**DOG1, Protein DELAY OF GERMINATION 1, Arabidopsis thaliana**

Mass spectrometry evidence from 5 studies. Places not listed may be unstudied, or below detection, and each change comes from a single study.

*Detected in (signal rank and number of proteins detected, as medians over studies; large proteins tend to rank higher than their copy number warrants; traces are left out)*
- dry seed | no. 380 of 2800 (1 study)
- seed | no. 600 of 4600 (2 studies, 350 to 840)

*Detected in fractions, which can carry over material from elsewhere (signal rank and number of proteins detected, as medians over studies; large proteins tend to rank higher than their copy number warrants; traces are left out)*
- seed, monosomes | no. 470 of 6300 (1 study)
- seed, polysomes | no. 950 of 5300 (1 study)

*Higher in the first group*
- Cvi-0 vs Col-0, imbibed seeds, monosomal fraction [seeds of Arabidopsis thaliana accession Cvi-0 vs seeds of Arabidopsis thaliana accession Col-0]: 11-fold (n=3)
- Cvi-0 vs Col-0, imbibed seeds, polysomal fraction [seeds of Arabidopsis thaliana accession Cvi-0 vs seeds of Arabidopsis thaliana accession Col-0]: 10-fold (n=3)
- carbon starvation vs control with carbon, in atg5 knockout [Arabidopsis thaliana plants]: quantified only in atg5 carbon starvation (n=4)